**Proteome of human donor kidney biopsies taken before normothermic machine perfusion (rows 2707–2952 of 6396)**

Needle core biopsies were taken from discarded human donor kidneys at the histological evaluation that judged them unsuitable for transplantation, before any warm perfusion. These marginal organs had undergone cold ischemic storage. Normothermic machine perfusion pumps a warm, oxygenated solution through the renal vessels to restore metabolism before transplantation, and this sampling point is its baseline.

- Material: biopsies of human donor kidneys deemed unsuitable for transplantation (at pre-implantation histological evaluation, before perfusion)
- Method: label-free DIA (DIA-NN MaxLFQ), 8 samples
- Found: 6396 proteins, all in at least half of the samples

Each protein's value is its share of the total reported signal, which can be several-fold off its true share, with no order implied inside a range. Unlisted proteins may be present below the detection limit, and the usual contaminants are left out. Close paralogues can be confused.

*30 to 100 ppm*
ABCC6 (ATP-binding cassette sub-family C member 6); ABCF2 (ATP-binding cassette sub-family F member 2); ACAN (Aggrecan core protein); ACP6 (Lysophosphatidic acid phosphatase type 6); ACTR1A (Alpha-centractin); AIFM2 (Ferroptosis suppressor protein 1); AIMP2 (Aminoacyl tRNA synthase complex-interacting multifunctional protein 2); AKR1B10 (Aldo-keto reductase family 1 member B10); ALG12 (Dol-P-Man:Man(7)GlcNAc(2)-PP-Dol alpha-1,6-mannosyltransferase); AP1G2 (AP-1 complex subunit gamma-like 2); APOB (Apolipoprotein B-100); ARAP1 (Arf-GAP with Rho-GAP domain, ANK repeat and PH domain-containing protein 1); ARFGAP1 (ADP-ribosylation factor GTPase-activating protein 1); ARHGEF10L (Rho guanine nucleotide exchange factor 10-like protein); ARL8A (ADP-ribosylation factor-like protein 8A); ARMC8 (Armadillo repeat-containing protein 8); ATP13A3 (Polyamine-transporting ATPase 13A3); BAIAP2L2 (BAR/IMD domain-containing adapter protein 2-like 2); BBS1 (BBSome complex member BBS1); BBS7 (BBSome complex member BBS7).
BCAR1 (Breast cancer anti-estrogen resistance protein 1); BLOC1S1 (Biogenesis of lysosome-related organelles complex 1 subunit 1); BRD4 (Bromodomain-containing protein 4); BTF3L4 (Transcription factor BTF3 homolog 4); C1S (Complement C1s subcomponent); C4orf33 (UPF0462 protein C4orf33); CAP2 (Adenylyl cyclase-associated protein 2); CARMIL1 (F-actin-uncapping protein LRRC16A); CASP8 (Caspase-8); CAST (Calpastatin); CBL (E3 ubiquitin-protein ligase CBL); CBX5 (Chromobox protein homolog 5); CD59 (CD59 glycoprotein); CDC42BPA (Serine/threonine-protein kinase MRCK alpha); CDH13 (Cadherin-13); CLEC3B (Tetranectin); COL16A1 (Collagen alpha-1(XVI) chain); COMMD10 (COMM domain-containing protein 10); COPS8 (COP9 signalosome complex subunit 8); CPD (Carboxypeptidase D).
CR1 (Complement receptor type 1); CRB2 (Protein crumbs homolog 2); CROT (Peroxisomal carnitine O-octanoyltransferase); CSK (Tyrosine-protein kinase CSK); CSNK1G1 (Casein kinase I isoform gamma-1); CUL4A (Cullin-4A); CYP17A1 (Steroid 17-alpha-hydroxylase/17,20 lyase); DCTN6 (Dynactin subunit 6); DDO (D-aspartate oxidase); DDX41 (Probable ATP-dependent RNA helicase DDX41); DDX55 (ATP-dependent RNA helicase DDX55); DEPTOR (DEP domain-containing mTOR-interacting protein); DOCK2 (Dedicator of cytokinesis protein 2); DTX3L (E3 ubiquitin-protein ligase DTX3L); DYNC1LI1 (Cytoplasmic dynein 1 light intermediate chain 1); EIF2B4 (Translation initiation factor eIF2B subunit delta); ELP3 (Elongator complex protein 3); EMC8 (ER membrane protein complex subunit 8); ENPP4 (Bis(5'-adenosyl)-triphosphatase ENPP4); EPS15 (Epidermal growth factor receptor substrate 15).
ERC1 (ELKS/Rab6-interacting/CAST family member 1); EVA1A (Protein eva-1 homolog A); EXOC3L2 (Exocyst complex component 3-like protein 2); EXOC6B (Exocyst complex component 6B); FAM120B (Constitutive coactivator of peroxisome proliferator-activated receptor gamma); FBLL1 (RNA 2'-O-methyltransferase FBLL1); FCGR1A (High affinity immunoglobulin gamma Fc receptor I); FCSK (L-fucose kinase); FGD5 (FYVE, RhoGEF and PH domain-containing protein 5); FKBP11 (Peptidyl-prolyl cis-trans isomerase FKBP11); FMO4 (Dimethylaniline monooxygenase [N-oxide-forming] 4); FNBP1L (Formin-binding protein 1-like); FUCA2 (Plasma alpha-L-fucosidase); GALNT14 (Polypeptide N-acetylgalactosaminyltransferase 14); GCLM (Glutamate--cysteine ligase regulatory subunit); GHDC (GH3 domain-containing protein); GLUD2 (Glutamate dehydrogenase 2, mitochondrial); GLYATL1 (Glycine N-acyltransferase-like protein 1); GOLGA5 (Golgin subfamily A member 5); GOLPH3 (Golgi phosphoprotein 3).
GSTM1 (Glutathione S-transferase Mu 1); GTF3C5 (General transcription factor 3C polypeptide 5); GTPBP4 (GTP-binding protein 4); GUF1 (Translation factor GUF1, mitochondrial); GUSB (Beta-glucuronidase); HACD2 (Very-long-chain (3R)-3-hydroxyacyl-CoA dehydratase 2); HAT1 (Histone acetyltransferase type B catalytic subunit); HCFC1 (Host cell factor 1); HCFC2 (Host cell factor 2); HDHD5 (Haloacid dehalogenase-like hydrolase domain-containing 5); HNF1B (Hepatocyte nuclear factor 1-beta); HPN (Serine protease hepsin); HSD17B11 (Estradiol 17-beta-dehydrogenase 11); HTT (Huntingtin); IDE (Insulin-degrading enzyme); IFI16 (Gamma-interferon-inducible protein 16); IFIH1 (Interferon-induced helicase C domain-containing protein 1); ISCA2 (Iron-sulfur cluster assembly 2 homolog, mitochondrial); ITIH5 (Inter-alpha-trypsin inhibitor heavy chain H5); ITM2B (Integral membrane protein 2B).
ITPRID2 (Protein ITPRID2); KCNJ16 (Inward rectifier potassium channel 16); KDSR (3-ketodihydrosphingosine reductase); KLC1 (Kinesin light chain 1); KLHDC7A (Kelch domain-containing protein 7A); KPNA6 (Importin subunit alpha-7); KPNB1 (Importin subunit beta-1); LAMC3 (Laminin subunit gamma-3); LARP1 (La-related protein 1); LDAH (Lipid droplet-associated hydrolase); LRATD2 (Protein LRATD2); LRRFIP1 (Leucine-rich repeat flightless-interacting protein 1); LYRM1 (LYR motif-containing protein 1); MAN1A1 (Mannosyl-oligosaccharide 1,2-alpha-mannosidase IA); MANF (Mesencephalic astrocyte-derived neurotrophic factor); MAP7 (Ensconsin); MBOAT7 (Membrane-bound acylglycerophosphatidylinositol O-acyltransferase MBOAT7); MCAM (Cell surface glycoprotein MUC18); ME1 (NADP-dependent malic enzyme); MESD (LRP chaperone MESD).
MMP14 (Matrix metalloproteinase-14); MOB2 (MOB kinase activator 2); MOCS3 (Adenylyltransferase and sulfurtransferase MOCS3); MRE11 (Double-strand break repair protein MRE11); MRPL43 (Large ribosomal subunit protein mL43); MRPL44 (Large ribosomal subunit protein mL44); MRPL46 (Large ribosomal subunit protein mL46); MRPL9 (Large ribosomal subunit protein bL9m); MRPS28 (Small ribosomal subunit protein bS1m); MT-ATP8 (ATP synthase F(0) complex subunit 8); NCBP1 (Nuclear cap-binding protein subunit 1); NCKAP1L (Nck-associated protein 1-like); NEK9 (Serine/threonine-protein kinase Nek9); NEU1 (Sialidase-1); NOC2L (Nucleolar complex protein 2 homolog); NRCAM (Neuronal cell adhesion molecule); NUDT19 (Acyl-coenzyme A diphosphatase NUDT19); NUDT8 (Mitochondrial coenzyme A diphosphatase NUDT8); NUP62 (Nuclear pore glycoprotein p62); OCLN (Occludin).
OCRL (Inositol polyphosphate 5-phosphatase OCRL); OSTF1 (Osteoclast-stimulating factor 1); PADI2 (Protein-arginine deiminase type-2); PALM (Paralemmin-1); PARK7 (Parkinson disease protein 7); PFAS (Phosphoribosylformylglycinamidine synthase); PHLDB2 (Pleckstrin homology-like domain family B member 2); PI4K2A (Phosphatidylinositol 4-kinase type 2-alpha); PIKFYVE (1-phosphatidylinositol 3-phosphate 5-kinase); PLEKHA5 (Pleckstrin homology domain-containing family A member 5); PLIN3 (Perilipin-3); PLTP (Phospholipid transfer protein); PLXNB1 (Plexin-B1); PMVK (Phosphomevalonate kinase); PODN (Podocan); PPIE (Peptidyl-prolyl cis-trans isomerase E); PPIL4 (Peptidyl-prolyl cis-trans isomerase-like 4); PPP1R12A (Protein phosphatase 1 regulatory subunit 12A); PPP1R21 (Protein phosphatase 1 regulatory subunit 21); PPT1 (Palmitoyl-protein thioesterase 1).
PRKAR1A (cAMP-dependent protein kinase type I-alpha regulatory subunit); PRMT5 (Protein arginine N-methyltransferase 5); PROM1 (Prominin-1); PSMG2 (Proteasome assembly chaperone 2); PTPN14 (Tyrosine-protein phosphatase non-receptor type 14); PTPRD (Receptor-type tyrosine-protein phosphatase delta); PTPRJ (Receptor-type tyrosine-protein phosphatase eta); PYGL (Glycogen phosphorylase, liver form); RAB11FIP5 (Rab11 family-interacting protein 5); RAB12 (Ras-related protein Rab-12); RABEP1 (Rab GTPase-binding effector protein 1); RAD23B (UV excision repair protein RAD23 homolog B); RANBP3 (Ran-binding protein 3); RBP5 (Retinol-binding protein 5); RCC1L (RCC1-like G exchanging factor-like protein); RDH14 (Retinol dehydrogenase 14); REEP3 (Receptor expression-enhancing protein 3); RNASE1 (Ribonuclease pancreatic); RNF40 (E3 ubiquitin-protein ligase BRE1B); ROGDI (Protein rogdi homolog).
RPL35A (Large ribosomal subunit protein eL33); RPS7 (Small ribosomal subunit protein eS7); RTN3 (Reticulon-3); SARS1 (Serine--tRNA ligase, cytoplasmic); SCAMP2 (Secretory carrier-associated membrane protein 2); SDC1 (Syndecan-1); SDF4 (45 kDa calcium-binding protein); SENP1 (Sentrin-specific protease 1); SERPINA4 (Kallistatin); SERPINF2 (Alpha-2-antiplasmin); SGPP1 (Sphingosine-1-phosphate phosphatase 1); SGSH (N-sulphoglucosamine sulphohydrolase); SIRT2 (NAD-dependent protein deacetylase sirtuin-2); SLC12A2 (Solute carrier family 12 member 2); SLC20A1 (Sodium-dependent phosphate transporter 1); SLC22A12 (Solute carrier family 22 member 12); SLC28A1 (Sodium/nucleoside cotransporter 1); SLC34A2 (Sodium-dependent phosphate transport protein 2B); SLC44A1 (Choline transporter-like protein 1); SLC44A2 (Choline transporter-like protein 2).
SLFN5 (Schlafen family member 5); SLMAP (Sarcolemmal membrane-associated protein); SMAD4 (Mothers against decapentaplegic homolog 4); SNX29 (Sorting nexin-29); SNX7 (Sorting nexin-7); SPTB (Spectrin beta chain, erythrocytic); SSH3 (Protein phosphatase Slingshot homolog 3); STAB1 (Stabilin-1); STAT5B (Signal transducer and activator of transcription 5B); STIM1 (Stromal interaction molecule 1); STRA6 (Receptor for retinol uptake STRA6); STRN3 (Striatin-3); STX8 (Syntaxin-8); SUGP2 (SURP and G-patch domain-containing protein 2); SULT1B1 (Sulfotransferase 1B1); SUPT5H (Transcription elongation factor SPT5); SYNRG (Synergin gamma); TAOK3 (Serine/threonine-protein kinase TAO3); TATDN1 (Deoxyribonuclease TATDN1); TBC1D13 (TBC1 domain family member 13).
TBC1D22A (TBC1 domain family member 22A); TBC1D9B (TBC1 domain family member 9B); TEFM (Transcription elongation factor, mitochondrial); TGOLN2 (Trans-Golgi network integral membrane protein 2); THOC2 (THO complex subunit 2); THOP1 (Thimet oligopeptidase); THTPA (Thiamine-triphosphatase); TP53BP1 (TP53-binding protein 1); TPM4 (Tropomyosin alpha-4 chain); TRAPPC1 (Trafficking protein particle complex subunit 1); TRAPPC8 (Trafficking protein particle complex subunit 8); TRIM38 (E3 ubiquitin-protein ligase TRIM38); TUBAL3 (Tubulin alpha chain-like 3); UBL4A (Ubiquitin-like protein 4A); UQCC1 (Ubiquinol-cytochrome c reductase complex assembly factor 1); VAC14 (Protein VAC14 homolog); VIPAS39 (Spermatogenesis-defective protein 39 homolog); VPS28 (Vacuolar protein sorting-associated protein 28 homolog); VPS36 (Vacuolar protein-sorting-associated protein 36); VPS45 (Vacuolar protein sorting-associated protein 45).
WARS2 (Tryptophan--tRNA ligase, mitochondrial); WDFY1 (WD repeat and FYVE domain-containing protein 1); WDR37 (WD repeat-containing protein 37); WRNIP1 (ATPase WRNIP1); XPNPEP1 (Xaa-Pro aminopeptidase 1); ZFYVE19 (Abscission/NoCut checkpoint regulator).